Pseudomonas putida PP_4503 (DNA-binding response regulator) [Q88EG2]

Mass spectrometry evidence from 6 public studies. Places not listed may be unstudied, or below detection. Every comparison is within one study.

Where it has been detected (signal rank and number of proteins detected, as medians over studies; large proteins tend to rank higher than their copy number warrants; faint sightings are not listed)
- cultured cells  no. 1400 of 2100 (5 studies, 1000 to 1700)

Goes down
- p-coumarate added to D-alanine and L-malate vs D-alanine and L-malate alone [engineered Pseudomonas putida KT2440 strain grown in M9 minimal medium]: quantified only in alanine + malate (n=3)
- evolved strain LSM1 vs parental strain JE3692, both in glucose minimal medium [cells of engineered Pseudomonas putida KT2440 strains]: 7.8-fold (n=4)